== paaK Phenylacetate-coenzyme A ligase in Bordetella pertussis ==

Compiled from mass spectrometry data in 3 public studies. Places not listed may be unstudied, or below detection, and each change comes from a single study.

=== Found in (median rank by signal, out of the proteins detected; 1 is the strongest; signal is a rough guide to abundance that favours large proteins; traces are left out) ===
• cultured cells: rank 840 of 1700 (2 studies, 580 to 1100)

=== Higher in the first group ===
• hfq deletion vs wild type, both in iron-replete medium, in Bordetella pertussis Tohama I cultured in Steiner-Scholte medium: 1.7× (n=4)
• hfq deletion vs wild type, both in iron-depleted medium, in Bordetella pertussis Tohama I cultured in Steiner-Scholte medium: quantified only in hfq mutant iron-depleted (n=4)

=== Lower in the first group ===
• iron-depleted vs iron-replete medium, wild type, in Bordetella pertussis Tohama I cultured in Steiner-Scholte medium: quantified only in WT iron-replete (n=4)
• 18 h 45 min vs 12 h of batch culture, in Bordetella pertussis Tohama I cells from batch bioreactor cultures in chemically defined Stainer-Scholte-derived medium: 1.7× (n=3)